Title: (5-formylfuran-3-yl)methyl phosphate synthase (mfnB) in Methanococcus maripaludis

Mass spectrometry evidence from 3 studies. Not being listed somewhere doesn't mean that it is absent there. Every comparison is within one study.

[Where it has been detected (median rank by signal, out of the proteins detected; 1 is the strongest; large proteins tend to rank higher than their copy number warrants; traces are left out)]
- cultured cells — rank 310 of 730 (3 studies, 270 to 330)
- cultured cells (Methanococcus maripaludis with Desulfovibrio vulgaris) — rank 680 of 3000 (1 study)

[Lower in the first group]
- HR2 coculture sample 1000 vs ancestral coculture [syntrophic coculture of Methanococcus maripaludis and Desulfovibrio vulgaris]: 2.2× (n=5)